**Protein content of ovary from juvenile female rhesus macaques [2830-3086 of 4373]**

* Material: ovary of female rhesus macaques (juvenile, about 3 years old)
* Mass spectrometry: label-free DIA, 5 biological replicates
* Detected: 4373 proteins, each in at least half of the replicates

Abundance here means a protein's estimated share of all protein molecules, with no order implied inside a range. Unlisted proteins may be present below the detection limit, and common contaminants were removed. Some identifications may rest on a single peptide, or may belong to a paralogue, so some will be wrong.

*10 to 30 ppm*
* A0A158URU8 (Menin)
* A0A1D5Q0A6
* A0A1D5Q2D7
* A0A1D5Q2L9
* A0A1D5Q3I6
* A0A1D5Q3P3
* A0A1D5Q4L1
* A0A1D5Q6T1
* A0A1D5Q7E8
* A0A1D5Q7G4
* A0A1D5Q845
* A0A1D5QBC4 (RNA-binding protein 3)
* A0A1D5QCR4
* A0A1D5QF89
* A0A1D5QFG2
* A0A1D5QJ38
* A0A1D5QKE5
* A0A1D5QKM8
* A0A1D5QQ18
* A0A1D5QUF7
* A0A1D5QWC7
* A0A1D5QWW2
* A0A1D5R044
* A0A1D5R1Y1
* A0A1D5R216
* A0A1D5R7B1
* A0A1D5R8W0
* A0A1D5R999
* A0A1D5R9F9
* A0A1D5RC91
* A0A1D5RCT4
* A0A1D5RD07
* A0A1D5RHG2
* A0A1D5RHL4
* A0A1D5RJI9
* ABI3BP (ABI family member 3 binding protein)
* ACAP2 (Arf-GAP with coiled-coil, ANK repeat and PH domain-containing protein)
* ANKFY1 (Rabankyrin-5)
* ARHGEF1 (Rho guanine nucleotide exchange factor 1)
* ARHGEF6 (Rho guanine nucleotide exchange factor 6)
* ASAP3 (Arf-GAP with SH3 domain, ANK repeat and PH domain-containing protein 3)
* ASF1A (Anti-silencing function 1A histone chaperone)
* ASL (Argininosuccinate lyase)
* ASMTL (N-acetylserotonin O-methyltransferase-like protein isoform 1)
* ATP6V0A1 (V-type proton ATPase subunit a)
* B3GLCT (Beta-1,3-glucosyltransferase)
* BAG3 (BAG family molecular chaperone regulator 3)
* BCAP29 (tRNA-dihydrouridine(20a/20b) synthase [NAD(P)+]-like)
* C11H12orf57 (Protein C10)
* C12orf23 (Transmembrane protein 263)
* CA5B (Carbonic anhydrase)
* CADM4 (Cell adhesion molecule 4)
* CASK (Peripheral plasma membrane protein CASK)
* CCDC22 (Coiled-coil domain-containing protein 22)
* CCDC25 (Coiled-coil domain-containing protein 25)
* CCS (Copper chaperone for superoxide dismutase)
* CEP250 (Centrosomal protein 250)
* CHAMP1 (Chromosome alignment-maintaining phosphoprotein 1)
* CHDH (Choline dehydrogenase)
* CHP1 (Calcineurin like EF-hand protein 1)
* CIAPIN1 (Anamorsin)
* CKM (Creatine kinase M-type)
* COA1 (Cytochrome c oxidase assembly factor 1)
* COG2 (Conserved oligomeric Golgi complex subunit 2)
* COMMD2 (COMM domain containing 2)
* COQ5 (2-methoxy-6-polyprenyl-1,4-benzoquinol methylase, mitochondrial)
* COQ7 (5-demethoxyubiquinone hydroxylase, mitochondrial)
* COQ8A (Atypical kinase COQ8A, mitochondrial)
* CPT1A (Carnitine O-palmitoyltransferase 1, liver isoform)
* CSK (Tyrosine-protein kinase)
* CTPS2 (CTP synthase)
* CTR9 (RNA polymerase-associated protein CTR9 homolog)
* CTSZ (Cathepsin Z)
* CUX1 (Homeobox protein cut-like)
* CYP17A1 (Steroid 17-alpha-hydroxylase/17,20 lyase)
* DAB2 (DAB adaptor protein 2)
* DENND2B (DENN domain containing 2B)
* DIAPH2 (Diaphanous related formin 2)
* DNAJC2 (DnaJ homolog subfamily C member 2)
* DNPH1 (2'-deoxynucleoside 5'-phosphate N-hydrolase 1)
* DOCK1 (Dedicator of cytokinesis 1)
* EBNA1BP2 (rRNA-processing protein EBP2)
* EDC4 (Enhancer of mRNA-decapping protein 4)
* EGK_01210 (Core Histone H2A/H2B/H3 domain-containing protein)
* EGK_03995 (Rabenosyn, RAB effector)
* EGK_05023 (EARP and GARP complex-interacting protein 1)
* EGK_05213 (Latent-transforming growth factor beta-binding protein 1)
* EGK_05659 (E3 SUMO-protein ligase RanBP2)
* EGK_06107 (Integrator complex subunit 5)
* EGK_06335 (Very-long-chain 3-oxoacyl-CoA reductase)
* EGK_09898 (BOS complex subunit NCLN)
* EGK_11058 (NADP-retinol dehydrogenase)
* EGK_11716 (FYVE and coiled-coil domain-containing protein 1)
* EGK_11856 (Methylcrotonoyl-CoA carboxylase subunit alpha, mitochondrial)
* EGK_14326 (Retinoic acid receptor responder protein 2)
* EGK_14672 (ATP-binding cassette sub-family F member 1)
* EGK_15423 (Histone deacetylase)
* EGK_16174 (Pleiotropic regulator 1)
* EGK_18995 (Armadillo repeat-containing protein 1)
* ELK1 (ETS domain-containing protein Elk-1)
* ELP5 (Elongator complex protein 5)
* ENOPH1 (Enolase-phosphatase E1)
* ERC1 (ELKS/RAB6-interacting/CAST family member 1)
* EXOSC7 (Exosome component 7)
* EXT2 (Exostosin-2)
* F11 (Coagulation factor XI)
* F6PU89
* F6R8A7
* F6S139
* F6T0Z6
* F6TKU8
* F6V585
* F6V9N7
* F6VTE1
* F6VZB6 (Laminin G domain-containing protein)
* F6YRM1
* F6ZD52
* F6ZJS1
* F7BHL7
* F7E689
* F7G2U4
* F7G3M3
* F7G7E5
* F7HC82
* F7HDP8
* F7HF51
* F7HRI3
* FAF1 (Fas associated factor 1)
* FEN1 (Flap endonuclease 1)
* FHOD1 (Formin homology 2 domain containing 1)
* FIP1L1 (receptor protein-tyrosine kinase)
* FKBP7 (peptidylprolyl isomerase)
* G7MVQ3
* G7N9A1
* GALE (UDP-glucose 4-epimerase)
* GAPVD1 (GTPase-activating protein and VPS9 domain-containing protein 1)
* GBP6 (Guanylate binding protein family member 6)
* GMPPA (Mannose-1-phosphate guanylyltransferase regulatory subunit alpha)
* GPAM (Glycerol-3-phosphate acyltransferase 1, mitochondrial)
* GPC6 (Glypican 6)
* GULP1 (PTB domain-containing engulfment adapter protein 1)
* GUSB (Beta-glucuronidase)
* H9ENV5
* HDAC5 (Histone deacetylase)
* HDDC2 (HD domain containing 2)
* HECTD1 (E3 ubiquitin-protein ligase)
* HSD17B11 (Estradiol 17-beta-dehydrogenase 11)
* HSPA14 (Heat shock 70 kDa protein 14)
* HVCN1 (Voltage-gated hydrogen channel 1)
* IGSF8 (Immunoglobulin superfamily member 8)
* INMT (Indolethylamine N-methyltransferase isoform 1)
* ITGA3 (Integrin subunit alpha 3)
* ITLN1 (Intelectin 1)
* ITPR1 (Inositol 1,4,5-trisphosphate receptor)
* KIFBP (Nucleolar RNA helicase 2)
* LAMTOR1 (Ragulator complex protein LAMTOR1)
* LRBA (Lipopolysaccharide-responsive and beige-like anchor protein)
* LRRC1 (Leucine-rich repeat-containing protein 1)
* LSM14A (LSM14A mRNA processing body assembly factor)
* LSS (Terpene cyclase/mutase family member)
* LUC7L3 (Luc7-like protein)
* M6PR (Cation-dependent mannose-6-phosphate receptor)
* MCFD2 (Multiple coagulation factor deficiency 2, ER cargo receptor complex subunit)
* METTL16 (U6 small nuclear RNA (adenine-(43)-N(6))-methyltransferase)
* MFAP1 (Microfibril associated protein 1)
* MFF (Mitochondrial fission factor)
* MIEN1 (Migration and invasion enhancer 1)
* MINK1 (non-specific serine/threonine protein kinase)
* MPI (Mannose-6-phosphate isomerase)
* MRC1 (Macrophage mannose receptor 1)
* MRPL39 (Large ribosomal subunit protein mL39)
* MTA2 (Metastasis associated 1 family member 2)
* MTCH1 (Mitochondrial carrier homolog 1)
* MVK (Mevalonate kinase)
* MYL6B (Myosin light chain 6B)
* NAA15 (N-alpha-acetyltransferase 15, NatA auxiliary subunit)
* NAGLU (Alpha-N-acetylglucosaminidase)
* NBAS (NBAS subunit of NRZ tethering complex)
* NEFH (Uncharacterized protein)
* NFKB1 (Nuclear factor NF-kappa-B p105 subunit)
* NMT1 (Glycylpeptide N-tetradecanoyltransferase)
* NOL9 (Polynucleotide 5'-hydroxyl-kinase NOL9)
* NOP2 (Nucleolar protein 1)
* NQO1 (NAD(P)H dehydrogenase [quinone] 1)
* NUP37 (Nucleoporin Nup37)
* NUP50 (Nuclear pore complex protein Nup50)
* NUP58 (Nucleoporin 58)
* PARD3 (Partitioning defective 3 homolog)
* PARVB (Parvin beta)
* PBXIP1 (Pre-B-cell leukemia transcription factor-interacting protein 1)
* PCYT1A (choline-phosphate cytidylyltransferase)
* PEX5 (Peroxisomal targeting signal 1 receptor)
* PIGS (Phosphatidylinositol glycan anchor biosynthesis class S)
* PIP4K2B (1-phosphatidylinositol-5-phosphate 4-kinase)
* PLAAT3 (Group XVI phospholipase A2)
* PLSCR4 (Phospholipid scramblase)
* POLR2K (DNA-directed RNA polymerases I, II, and III subunit RPABC4)
* PPIL4 (Peptidyl-prolyl cis-trans isomerase)
* PPM1A (Protein phosphatase 1A)
* PPM1G (protein-serine/threonine phosphatase)
* PPP4C (Serine/threonine-protein phosphatase)
* PPP5C (Serine/threonine-protein phosphatase)
* PRC1 (Protein regulator of cytokinesis 1)
* PRKAA1 (5'-AMP-activated protein kinase catalytic subunit alpha-1)
* PRMT7 (Protein arginine N-methyltransferase)
* PRP4K (Serine/threonine-protein kinase PRP4 homolog)
* PRPF40A (Pre-mRNA-processing factor 40 homolog A)
* PRRC2C (Proline rich coiled-coil 2C)
* PRUNE1 (Exopolyphosphatase PRUNE1)
* PTBP1 (Polypyrimidine tract-binding protein 1)
* PTGES3L (Alanyl-tRNA editing protein Aarsd1)
* PTK2 (Focal adhesion kinase 1)
* RAB3GAP2 (RAB3 GTPase activating non-catalytic protein subunit 2)
* RARS2 (Probable arginine--tRNA ligase, mitochondrial)
* RBM15 (RNA-binding protein 15)
* RBM33 (RNA-binding protein 33)
* RELCH (RAB11-binding protein RELCH)
* RFC3 (Replication factor C subunit 3)
* RHOT2 (Mitochondrial Rho GTPase)
* RPS6KA2 (Ribosomal protein S6 kinase)
* SEC62 (Translocation protein SEC62)
* SF3B5 (Splicing factor 3B subunit 5)
* SH3GLB1 (Endophilin-B1)
* SHROOM2 (Shroom family member 2)
* SIRT5 (NAD-dependent protein deacylase sirtuin-5, mitochondrial)
* SKP1 (Serine/threonine-protein phosphatase)
* SLC9A3R2 (Na(+)/H(+) exchange regulatory cofactor NHE-RF2 isoform a)
* SMARCA5 (SWI/SNF related, matrix associated, actin dependent regulator of chromatin, subfamily a, member 5)
* SMNDC1 (Survival of motor neuron-related-splicing factor 30)
* SPAG9 (C-Jun-amino-terminal kinase-interacting protein 4)
* STAT6 (Signal transducer and activator of transcription)
* SUN1 (SUN domain-containing protein 1 isoform a)
* TFCP2 (Transcription factor CP2)
* THOC1 (THO complex subunit 1)
* TM7SF2 (Delta(14)-sterol reductase TM7SF2)
* TMEM65 (Transmembrane protein 65)
* TOMM5 (Mitochondrial import receptor subunit TOM5 homolog isoform 1)
* TRAF6 (TNF receptor-associated factor 6)
* TRAPPC1 (Potassium voltage-gated channel subfamily A regulatory beta subunit 3)
* TRIM25 (E3 ubiquitin/ISG15 ligase TRIM25)
* TRIM27 (Zinc finger protein RFP)
* TRIM47 (E3 ubiquitin-protein ligase TRIM47)
* TRIP13 (Pachytene checkpoint protein 2 homolog)
* TRUB1 (Pseudouridylate synthase TRUB1)
* TUBB4A (Tubulin beta chain)
* UBAC1 (UBA domain containing 1)
* UBXN6 (UBX domain-containing protein 6)
* UBXN7 (UBX domain-containing protein 7)
* UCHL5 (ubiquitinyl hydrolase 1)
* UNC119B (Protein unc-119 homolog B)
* USP11 (ubiquitinyl hydrolase 1)
* VAMP3 (Vesicle associated membrane protein 3)
* VASN (Vasorin)
* VPS18 (Vacuolar protein sorting-associated protein 18 homolog)
* W5QVR7 (Complement factor H-related 3-like protein)
* WDR91 (WD repeat-containing protein 91)
* ZMIZ1 (Zinc finger MIZ-type containing 1)